**Polar metabolite changes in ATF4-knockout human U2OS cells 24 hours after synthetic PERK activation**

ATF4-knockout U2OS osteosarcoma cells expressing an AP20187-dimerizable PERK were treated for 24 hours, or with vehicle. PERK activation triggers the integrated stress response through eIF2α phosphorylation. Without ATF4, only the parts of the response that do not depend on this transcription factor remain.

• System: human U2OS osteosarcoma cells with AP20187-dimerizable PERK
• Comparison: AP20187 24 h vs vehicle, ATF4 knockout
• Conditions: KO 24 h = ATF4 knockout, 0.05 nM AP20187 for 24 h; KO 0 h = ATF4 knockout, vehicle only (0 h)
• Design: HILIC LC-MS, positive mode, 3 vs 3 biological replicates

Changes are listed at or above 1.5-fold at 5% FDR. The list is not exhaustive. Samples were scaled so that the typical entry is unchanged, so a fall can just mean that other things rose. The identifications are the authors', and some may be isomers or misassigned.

Of 139 compounds tested, 8 were higher and 2 lower in “KO 24 h” than in “KO 0 h”.

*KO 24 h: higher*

| compound | fold change | consistent replicates |
| --- | --- | --- |
| Phosphoethanolamine | 8.2x | 3/3 |
| 12-Hydroxydodecanoic acid | 2.7x | 3/3 |
| Phosphoserine | 2.7x | 3/3 |
| Glucose 6-phosphate | 2.4x | 3/3 |
| Choline | 2.3x | 3/3 |
| CDP-ethanolamine | 2.1x | 3/3 |
| Inosine | 1.8x | 3/3 |
| Ribulose 5-phosphate | 1.7x | 3/3 |

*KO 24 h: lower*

| compound | fold change | consistent replicates |
| --- | --- | --- |
| N-Acetylmethionine | 2.2x | 3/3 |
| Alanylproline | 1.9x | 3/3 |

Phosphoethanolamine, CDP-ethanolamine and choline rise strongly, as they do in cells with ATF4, so this shift in phospholipid precursors does not require ATF4. Glucose 6-phosphate, ribulose 5-phosphate and phosphoserine also increase. Overall signal was somewhat lower in the treated knockout cells, possibly reflecting less material after a day of stress.